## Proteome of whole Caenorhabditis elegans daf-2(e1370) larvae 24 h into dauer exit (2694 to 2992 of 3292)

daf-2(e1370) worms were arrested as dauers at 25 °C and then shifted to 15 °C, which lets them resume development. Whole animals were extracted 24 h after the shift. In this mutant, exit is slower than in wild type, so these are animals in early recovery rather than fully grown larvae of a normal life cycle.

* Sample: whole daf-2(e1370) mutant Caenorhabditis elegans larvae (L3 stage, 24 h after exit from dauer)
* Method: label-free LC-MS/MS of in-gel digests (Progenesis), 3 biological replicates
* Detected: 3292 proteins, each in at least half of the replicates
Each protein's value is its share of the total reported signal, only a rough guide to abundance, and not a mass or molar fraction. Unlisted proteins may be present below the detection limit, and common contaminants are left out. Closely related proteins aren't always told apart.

rank	gene	protein name	abundance (ppm)
2694	lect-2	Leukocyte cell-derived chemotaxin-2 homolog	3.2
2695	F18A11.3	UPF0729 protein F18A11.3	3.2
2696	CELE_F55F3.2	Carboxylic ester hydrolase	3.2
2697	npp-25	Transmembrane protein 33 homolog	3.1
2698	pcp-5	Prolyl carboxy peptidase like protein 5	3.1
2699	ethe-1	ETHE1 (Human ETHylmalonic Encephalopathy) homolog	3.1
2700	CELE_F42A6.6	Hikeshi-like domain-containing protein	3.1
2701	ragc-1	RAs-related GTP binding protein C homolog	3.1
2702	CELE_T09A12.5	Stress-associated endoplasmic reticulum protein	3.1
2703	ppfr-2	Protein Phosphatase Four Regulatory subunit	3.1
2704	homt-1	Alpha N-terminal protein methyltransferase 1	3.1
2705	C02C2.6	TIP41-like protein	3.1
2706	clec-265	C-type LECtin	3.1
2707	pph-6	Serine/threonine-protein phosphatase 6 catalytic subunit	3
2708	CELE_Y54G11A.2	Coiled-coil domain-containing protein 25	3
2709	C44B7.7	gamma-glutamylcyclotransferase	3
2710	CELE_T01D3.6	IgGFc-binding protein-like	3
2711	CELE_W08E3.2	Protein CASC3	3
2712	prp-3	Yeast PRP (Splicing factor) related	3
2713	fis-2	S. cerevisiae FIS1-related	3
2714	dab-1	DAB (Drosophila disabled) homolog	3
2715	C08B6.8	Uncharacterized protein	3
2716	CELE_Y48B6A.13	Diphosphomevalonate decarboxylase	3
2717	cox-11	Cytochrome OXidase assembly protein	3
2718	egl-21	Carboxypeptidase E	3
2719	spcs-1	Signal peptidase complex subunit 1	2.9
2720	ntl-3	NOT-Like (Yeast CCR4/NOT complex component)	2.9
2721	CELE_Y40C5A.4	GP-PDE domain-containing protein	2.9
2722	vps-33.1	Vacuolar protein sorting-associated protein 33A	2.9
2723	chd-7	Chromodomain and Helicase Domain protein	2.9
2724	cah-5	Putative carbonic anhydrase 5	2.9
2725	unc-33	Protein unc-33	2.9
2726	rap-2	RAP homolog (Vertebrate Rap GTPase family)	2.9
2727	tap-1	TGF-beta-activated kinase 1 and MAP3K7-binding protein 1	2.8
2728	tsg-101	Tumor Susceptibility Gene homolog	2.8
2729	set-29	SET (Trithorax/polycomb) domain containing	2.8
2730	ptr-21	PaTched Related family	2.8
2731	dhs-29	DeHydrogenases, Short chain	2.8
2732	C55A6.12	THAP4-like heme-binding beta-barrel domain-containing protein	2.8
2733	nol-16	Nucleolar protein 16	2.8
2734	nekl-3	Serine/threonine-protein kinase nekl-3	2.8
2735	CELE_F11A10.6	Transmembrane protein 115	2.8
2736	CELE_Y48A5A.3	Ubiquinol-cytochrome-c reductase complex assembly factor 2	2.8
2737	tdp-1	Tar DNA-binding protein homolog 1	2.8
2738	CELE_K11D12.7	BPTI/Kunitz inhibitor domain-containing protein	2.8
2739	F10C2.4	DNA polymerase delta catalytic subunit	2.8
2740	sac-1	SAC1 PIP phosphatase (Yeast Suppressor of ACtin) homolog	2.8
2741	tbb-4	Tubulin beta-4 chain	2.7
2742	C55A6.6	DeHydrogenases, Short chain	2.7
2743	C17C3.1	Palmitoyl-CoA hydrolase	2.7
2744	paf-2	Platelet-activating factor acetylhydrolase homolog 2	2.7
2745	spk-1	Serine/threonine-protein kinase spk-1	2.7
2746	C03G6.17	DUF1248 domain-containing protein	2.7
2747	zig-9	2 (Zwei) IG domain protein	2.7
2748	sek-1	Dual specificity mitogen-activated protein kinase kinase sek-1	2.7
2749	ZK1127.5	Probable RNA 3'-terminal phosphate cyclase-like protein	2.7
2750	dhcr-24	Delta(24)-sterol reductase homolog dhcr-24	2.7
2751	dnj-9	DNaJ domain (Prokaryotic heat shock protein)	2.7
2752	CELE_H40L08.1	UBX domain-containing protein	2.7
2753	srap-1	Serine Rich Adhesion Protein-like	2.7
2754	evl-14	Cnd1 domain-containing protein	2.7
2755	let-526	ARID domain-containing protein	2.7
2756	clp-4	Calpain clp-4	2.6
2757	lin-33	Ras-associating domain-containing protein	2.6
2758	glh-4	ATP-dependent RNA helicase glh-4	2.6
2759	CELE_F33C8.4	KIF-binding protein	2.6
2760	C44E4.5	NudC domain-containing protein 1	2.6
2761	CELE_ZC506.1	alpha-1,2-Mannosidase	2.6
2762	E02H1.1	Probable dimethyladenosine transferase	2.6
2763	C53A5.17	tRNA (guanine(37)-N(1))-methyltransferase	2.6
2764	sec-10	Exocyst complex component 5	2.6
2765	CELE_Y47D9A.1	Nucleotidyl transferase domain-containing protein	2.6
2766	vps-28	Vacuolar protein sorting-associated protein 28 homolog	2.6
2767	apb-3	AP-3 complex subunit beta	2.6
2768	CELE_Y48G9A.9	Protein-tyrosine-phosphatase	2.6
2769	erh-2	Enhancer of rudimentary homolog 2	2.6
2770	CELE_ZK1127.6	Uncharacterized protein	2.6
2771	fbxl-3	Putative RNA-binding protein EEED8.10	2.6
2772	ddi-1	Protein DDI1 homolog 1	2.6
2773	ubxn-3	UBX domain-containing protein 3	2.6
2774	atg-4.1	Cysteine protease atg-4.1	2.6
2775	mca-1	Plasma membrane calcium-transporting ATPase mca-1	2.6
2776	bcmo-2	Beta-Carotene 15,15'-MonoOxygenase	2.6
2777	wdr-5.1	WD repeat-containing protein wdr-5.1	2.6
2778	ooc-5	Torsin-like protein	2.6
2779	gpa-17	G Protein, Alpha subunit	2.6
2780	CELE_F53E10.1	MOSC domain-containing protein	2.5
2781	cogc-2	Conserved oligomeric Golgi complex subunit 2	2.5
2782	spot-1	Putative methyltransferase spot-1	2.5
2783	hpo-31	CCA tRNA nucleotidyltransferase 1, mitochondrial	2.5
2784	pkc-1	Protein kinase C	2.5
2785	cyp-29a2	CYtochrome P450 family	2.5
2786	mrpl-10	Mitochondrial Ribosomal Protein, Large	2.5
2787	ina-1	Integrin alpha ina-1	2.5
2788	B0491.7	Diphthine synthase	2.5
2789	nsun-5	26S rRNA (cytosine-C(5))-methyltransferase nsun-5	2.5
2790	CELE_F11A3.2	Translation initiation factor eIF2B subunit delta	2.4
2791	coq-4	Ubiquinone biosynthesis protein coq-4, mitochondrial	2.4
2792	F46B6.12	UPF0587 protein F46B6.12	2.4
2793	soap-1	Sorting Of Apical Proteins	2.4
2794	ipla-3	Intracelllar PhosphoLipase A family	2.4
2795	fmo-5	Dimethylaniline monooxygenase	2.4
2796	CELE_Y23H5B.6	ATP-dependent RNA helicase	2.4
2797	CELE_Y55F3BR.1	ATP-dependent RNA helicase DDX1	2.4
2798	aps-2	AdaPtin, Small chain (Clathrin associated complex)	2.4
2799	CELE_M05D6.2	T-complex protein 11-like protein 1	2.4
2800	CELE_Y71H2AM.2	Phosphatidylinositol-4,5-bisphosphate 4-phosphatase	2.4
2801	rpb-11	Probable DNA-directed RNA polymerase II subunit RPB11	2.4
2802	ddx-19	DEAD boX helicase homolog	2.4
2803	CELE_Y48E1B.8	Nucleotide-diphospho-sugar transferase domain-containing protein	2.4
2804	swsn-2.2	SWI/SNF chromatin-remodeling accessory subunit 2	2.4
2805	BE0003N10.1	polyribonucleotide nucleotidyltransferase	2.4
2806	CELE_Y48C3A.20	tRNA pseudouridine(55) synthase	2.4
2807	rnp-7	RNP (RRM RNA binding domain) containing	2.4
2808	CELE_T11G6.8	Pre-mRNA-splicing factor RBM22	2.4
2809	gon-2	Uncharacterized protein	2.4
2810	CELE_Y62E10A.20	Tim44-like domain-containing protein	2.4
2811	CELE_Y41C4A.8	DUF3105 domain-containing protein	2.3
2812	CELE_T04A11.2	Phenazine biosynthesis-like domain-containing protein	2.3
2813	dnj-1	DnaJ homolog subfamily B member 1	2.3
2814	CELE_M05D6.5	HIG1 domain-containing protein	2.3
2815	ndx-3	Nudix hydrolase 3	2.3
2816	ugt-65	UDP-glucuronosyltransferase	2.3
2817	nid-1	NIDogen (Basement membrane protein)	2.3
2818	C01F1.1	Transcription initiation factor IIF subunit alpha	2.3
2819	CELE_F16H6.10	FTH domain-containing protein	2.3
2820	CELE_Y41E3.7	Golgi resident protein GCP60	2.3
2821	C34C12.6	CRAL-TRIO domain-containing protein C34C12.6	2.2
2822	B0507.2	BRO1 domain-containing protein BROX homolog	2.2
2823	smgl-2	ATP-dependent RNA helicase DHX34	2.2
2824	CELE_D2045.9	Glycosyltransferase 25 family member	2.2
2825	C03F11.3	Uncharacterized protein C03F11.3	2.2
2826	cpsf-2	Probable cleavage and polyadenylation specificity factor subunit 2	2.2
2827	gob-1	Trehalose-phosphatase	2.2
2828	nrd-1	NRD (Yeast Nuclear pre-mRNA Down-regulation) homolog	2.2
2829	ttr-26	TransThyretin-Related family domain	2.2
2830	CELE_Y17G7B.12	RNA exonuclease 4	2.2
2831	agt-1	AlkylGuanine DNA alkylTransferase	2.2
2832	CELE_Y47D3A.29	DNA polymerase	2.2
2833	CELE_W02B12.1	Lipase_GDSL domain-containing protein	2.2
2834	R144.12	Uncharacterized protein R144.12	2.2
2835	CELE_K01A11.2	protein-histidine N-methyltransferase	2.2
2836	ric-8	Chaperone ric-8	2.2
2837	cul-4	Cullin-4	2.2
2838	CELE_F52B5.2	Protein kinase domain-containing protein	2.2
2839	rab-39	Ras-related protein rab-39	2.2
2840	CELE_Y51A2D.18	Major facilitator superfamily (MFS) profile domain-containing protein	2.2
2841	B0024.10	TUG ubiquitin-like domain-containing protein	2.2
2842	CELE_Y75B8A.7	U3 small nucleolar ribonucleoprotein protein MPP10	2.2
2843	cpsf-1	Cleavage and Polyadenylation Specificity Factor	2.1
2844	col-169	COLlagen	2.1
2845	nuaf-3	NADH:Ubiquinone oxidoreductase Assembly Factor	2.1
2846	CELE_F25H9.7	Succinate dehydrogenase assembly factor 3	2.1
2847	tofu-6	Embryonic developmental protein tofu-6	2.1
2848	mrpl-53	Mitochondrial Ribosomal Protein, Large	2.1
2849	F46F11.1	Inositol hexakisphosphate and diphosphoinositol-pentakisphosphate kinase	2.1
2850	unc-68	Ryanodine receptor	2.1
2851	gly-7	Polypeptide N-acetylgalactosaminyltransferase	2.1
2852	hmr-1	Cadherin-related hmr-1	2.1
2853	CELE_F58B3.6	Interferon-related developmental regulator N-terminal domain-containing protein	2.1
2854	hap-1	Inosine triphosphate pyrophosphatase	2.1
2855	pmp-4	Peroxisomal Membrane Protein related	2.1
2856	kdin-1	KiDINs220 (Vertebrate scaffold protein) homolog	2.1
2857	tag-196	Cathepsin F	2.1
2858	cku-70	Caenorhabditis KU	2.1
2859	B0416.5	Uncharacterized protein	2.1
2860	C18B2.4	GRAM domain-containing protein	2.1
2861	exos-7	EXOSome (Multiexonuclease complex) component	2.1
2862	C25F9.4	SNF2 N-terminal domain-containing protein	2
2863	chd-3	Chromodomain-helicase-DNA-binding protein 3 homolog	2
2864	ttc-7	TeTratriCopeptide repeat domain protein related	2
2865	ptps-1	Putative 6-pyruvoyl tetrahydrobiopterin synthase	2
2866	gly-10	GLYcosylation related	2
2867	cogc-1	Conserved oligomeric Golgi complex subunit 1	2
2868	asah-1	Acid ceramidase	2
2869	CELE_Y54F10AL.1	GDT1 family protein	2
2870	F44G4.1	Brix domain-containing protein F44G4.1	2
2871	cka-1	Choline Kinase A	2
2872	CELE_F40F8.11	NADAR domain-containing protein	2
2873	mlt-3	SAM domain-containing protein	2
2874	bli-4	Endoprotease bli-4	2
2875	pqn-53	Prion-like-(Q/N-rich)-domain-bearing protein	2
2876	drh-3	Dicer Related Helicase	2
2877	dhs-27	Uncharacterized oxidoreductase dhs-27	2
2878	ubc-12	NEDD8-conjugating enzyme ubc-12	2
2879	pmr-1	Calcium-transporting ATPase	2
2880	sec-12	Yeast SEC homolog	2
2881	ain-1	ALG-1 INteracting protein	2
2882	CELE_Y53C12A.3	Protein YIPF	2
2883	npp-14	Nuclear pore complex protein 14	2
2884	mtm-3	Phosphatidylinositol-3,5-bisphosphate 3-phosphatase MTMR3	2
2885	CELE_K07A1.10	Large ribosomal subunit protein mL64	1.9
2886	pro-1	Pre-rRNA-processing protein pro-1	1.9
2887	CELE_H06H21.8	CHK kinase-like domain-containing protein	1.9
2888	CELE_T13H5.8	Lipid scramblase CLPTM1L	1.9
2889	seld-1	Probable selenide, water dikinase	1.9
2890	srp-6	Serine or cysteine protease inhibitor	1.9
2891	CELE_R31.2	Ubiquitin-like domain-containing protein	1.9
2892	dhfr-1	Putative dihydrofolate reductase	1.9
2893	sfxn-5	Sideroflexin-5	1.9
2894	CELE_ZK228.4	N-acetyltransferase domain-containing protein	1.9
2895	CELE_F25H8.1	tRNA (guanine(9)-N(1))-methyltransferase	1.9
2896	K11H12.1	Putative bolA-like protein K11H12.1	1.9
2897	CELE_Y51A2D.7	Integrator complex subunit 5	1.9
2898	CELE_T26C5.3	Acetyl-coenzyme A transporter 1	1.9
2899	CELE_F33H2.2	Protein FAM91A1	1.9
2900	lfi-1	Lin-5 (Five) Interacting protein	1.9
2901	CELE_F25B4.5	Pre-mRNA-processing factor 39	1.9
2902	rha-1	ATP-dependent RNA helicase A	1.9
2903	R107.2	ATP-dependent (S)-NAD(P)H-hydrate dehydratase	1.9
2904	CELE_T20B3.1	Choline/carnitine acyltransferase domain-containing protein	1.9
2905	adbp-1	Adr-2-binding protein 1	1.9
2906	CELE_Y55F3AM.3	RRM domain-containing protein	1.9
2907	CELE_Y105E8A.2	Endoplasmic reticulum lectin 1	1.8
2908	nas-11	Zinc metalloproteinase nas-11	1.8
2909	tsp-8	Tetraspanin	1.8
2910	cua-1	CU (Copper) ATPase	1.8
2911	rpb-10	DNA-directed RNA polymerases I, II, and III subunit RPABC5	1.8
2912	mog-4	Probable pre-mRNA-splicing factor ATP-dependent RNA helicase mog-4	1.8
2913	arp-11	Actin-Related Proteins	1.8
2914	spt-5	Transcription elongation factor SPT5	1.8
2915	C05C8.1	ATP synthase subunit s, mitochondrial	1.8
2916	tat-1	Phospholipid-transporting ATPase tat-1	1.8
2917	unc-61	Septin-type G domain-containing protein	1.8
2918	C38C10.2	Uncharacterized transporter slc-17.2	1.8
2919	ced-7	Uncharacterized protein	1.8
2920	mtx-1	Metaxin-1 homolog	1.8
2921	CELE_H43I07.3	Dolichyl-phosphate beta-glucosyltransferase	1.8
2922	CELE_T09B4.5	Uncharacterized protein	1.8
2923	CELE_T03G11.6	DREV methyltransferase	1.8
2924	plk-1	Serine/threonine-protein kinase plk-1	1.8
2925	swsn-3	SWI/SNF nucleosome remodeling complex component	1.8
2926	zmp-4	Zinc MetalloProtease	1.8
2927	aqp-10	Putative aquaporin-10	1.8
2928	CELE_Y92H12A.4	SOSS complex subunit A homolog	1.8
2929	nstp-10	Nucleotide Sugar TransPorter family	1.8
2930	acin-1	ACINus (Mammalian Apoptotic Chromatin condensation Inducer in the Nucleus) homolog	1.8
2931	T19C3.4	Uncharacterized protein T19C3.4	1.8
2932	CELE_T04B8.5	Solute carrier family 12 member 9	1.7
2933	CELE_Y59A8B.25	DUF727 domain-containing protein	1.7
2934	tag-18	Uncharacterized protein	1.7
2935	vps-22	Related to yeast Vacuolar Protein Sorting factor	1.7
2936	CELE_Y67D8A.2	Phosphorylase b kinase regulatory subunit	1.7
2937	ikke-1	Inhibitor of nuclear factor kappa-B kinase epsilon subunit homolog 1	1.7
2938	rnp-1	RNA-binding protein rnp-1	1.7
2939	CELE_R11H6.5	DZF domain-containing protein	1.7
2940	ppat-1	Amidophosphoribosyltransferase	1.7
2941	CELE_Y41E3.8	Glycine Rich Secreted Protein	1.7
2942	ZK353.9	PITH domain-containing protein ZK353.9	1.7
2943	CELE_Y15E3A.4	Major facilitator superfamily (MFS) profile domain-containing protein	1.7
2944	hpo-11	Protein kinase domain-containing protein	1.7
2945	CELE_LLC1.2	DUF19 domain-containing protein	1.7
2946	CELE_T28F3.8	EGF-like domain-containing protein	1.7
2947	Y71F9B.2	Phosphatidate cytidylyltransferase, mitochondrial	1.7
2948	atg-7	AuTophaGy (Yeast Atg homolog)	1.6
2949	twk-18	TWiK family of potassium channels protein 18	1.6
2950	cat-4	GTP cyclohydrolase 1	1.6
2951	coa-7	Cytochrome c oxidase assembly factor 7 homolog	1.6
2952	let-413	Protein Scribble homolog let-413	1.6
2953	C47D12.2	Dymeclin	1.6
2954	C44H4.4	Chorein N-terminal domain-containing protein	1.6
2955	sem-5	Sex muscle abnormal protein 5	1.6
2956	npp-4	Nuclear Pore complex Protein	1.6
2957	CELE_Y50D7A.10	ADF-H domain-containing protein	1.6
2958	CELE_Y53F4B.21	HEPN_LA2681 domain-containing protein	1.6
2959	CELE_T24B8.7	Ubiquitin carboxyl-terminal hydrolase	1.6
2960	CELE_Y25C1A.7	Protein YIPF	1.6
2961	cbp-1	Protein cbp-1	1.6
2962	CELE_F29C6.1	TCTP domain-containing protein	1.6
2963	CELE_cTel55X.1	Androgen-induced gene 1 protein	1.6
2964	unc-73	DH domain-containing protein	1.6
2965	ptp-2	Tyrosine-protein phosphatase non-receptor type ptp-2	1.6
2966	ppgn-1	ParaPleGiN AAA protease family	1.6
2967	erd-2.2	ER lumen protein-retaining receptor erd-2.2	1.6
2968	CELE_F53H1.1	RNA helicase	1.6
2969	ego-2	Enhancer of Glp-One (Glp-1)	1.6
2970	pkn-1	Protein Kinase N (PKN) homolog	1.6
2971	lgg-1	Protein lgg-1	1.5
2972	C25H3.4	SUI1 domain-containing protein	1.5
2973	snf-3	Sodium- and chloride-dependent betaine transporter	1.5
2974	C55A6.3	DeHydrogenases, Short chain	1.5
2975	T23G5.2	CRAL-TRIO domain-containing protein T23G5.2	1.5
2976	rsp-8	SR Protein (Splicing factor)	1.5
2977	CELE_Y48C3A.14	DNA topoisomerase	1.5
2978	dnj-21	Mitochondrial import inner membrane translocase subunit TIM14	1.5
2979	lnp-1	Endoplasmic reticulum junction formation protein lunapark-1	1.5
2980	nhr-69	Nuclear hormone receptor family member nhr-69	1.5
2981	CELE_T08G11.4	Trimethylguanosine synthase	1.5
2982	gst-23	Glutathione S-Transferase	1.5
2983	scav-3	SCAVenger receptor (CD36 family) related	1.5
2984	sel-11	E3 ubiquitin-protein ligase hrd-1	1.5
2985	CELE_F59B1.8	CHK kinase-like domain-containing protein	1.5
2986	ugt-19	UDP-GlucuronosylTransferase	1.5
2987	bud-31	Protein BUD31 homolog	1.5
2988	CELE_K02C4.3	USP domain-containing protein	1.5
2989	let-502	Rho-associated protein kinase let-502	1.5
2990	pkc-3	Protein kinase C-like 3	1.5
2991	dhps-1	Deoxyhypusine synthase	1.5
2992	haf-7	HAlF transporter (PGP related)	1.5